== Rattus norvegicus Cd68 (Cd68 molecule) ==

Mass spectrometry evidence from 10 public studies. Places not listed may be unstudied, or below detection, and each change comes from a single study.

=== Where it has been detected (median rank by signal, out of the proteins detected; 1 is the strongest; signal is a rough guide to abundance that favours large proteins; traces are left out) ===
• NR8383 cells | no. 80 of 6000 (1 study)
• liver | no. 2200 of 4100 (3 studies, 2100 to 2300)
• cardiomyocytes | no. 1900 of 3000 (1 study)

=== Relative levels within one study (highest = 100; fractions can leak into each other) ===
• microvascular fragment spheroids 100, angiotumoroids 45, tumor cell spheroids 28

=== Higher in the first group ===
• MCAO with 7 days reperfusion vs sham, in right cerebral cortex of adult rats: 10-fold (n=4)
• MCAO with 14 days reperfusion vs sham, in right cerebral cortex of adult rats: 5.8-fold (n=4)
• NHE6 knockout vs wild type, in hippocampus of 8.5-month-old male rats: 4.8-fold (n=7)
• 3 h after oleic acid vs before treatment, in lung tissue of rats: 1.6-fold (n=3)
• 24 h after oleic acid vs before treatment, in lung tissue of rats: 2-fold (n=3)
• Tbx18 transduction vs GFP transduction, in neonatal rat ventricular myocytes in culture: 1.5-fold (n=5)

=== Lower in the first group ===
• angiotumoroid (tumor cells plus microvascular fragments) vs microvascular fragment spheroid, in angiotumoroids of primary rat breast tumor cells co-cultured with adipose-derived microvascular fragments in low-attachment culture vs spheroids of rat adipose-derived microvascular fragments grown in low-attachment culture: 2.1-fold (n=4)